**Caenorhabditis elegans plrg-1 (PLeiotropic ReGulator (Vertebrate) homolog) [G5EEL2]**

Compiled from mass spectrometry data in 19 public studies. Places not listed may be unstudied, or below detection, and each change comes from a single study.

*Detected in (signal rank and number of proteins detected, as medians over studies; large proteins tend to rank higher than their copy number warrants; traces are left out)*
* embryo  #890 of 1900 (1 study)
* whole animal  #1700 of 5000 (3 studies, 1600 to 2000)
* gonad  #1300 of 2500 (1 study)
* whole organism  #2000 of 4100 (6 studies, 1600 to 2600)
* whole body  #2200 of 5100 (4 studies, 1600 to 2500)
* young adult  #2400 of 5200 (2 studies, 1800 to 3000)
* larva  #2300 of 3300 (1 study)

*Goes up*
* insoluble fraction of lysate from non-synchronized hsp-17 deletion Caenorhabditis elegans heated at 37 °C | added Sip1 vs no added chaperone | 2.2× (n=4)
* whole adult C. elegans worms | day 5 vs day 1 of adulthood, wild type | 2× (n=4)

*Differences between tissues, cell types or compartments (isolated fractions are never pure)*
* Caenorhabditis elegans | gonad vs intestine, tissue pooled from five worms | 4.9× higher (n=4)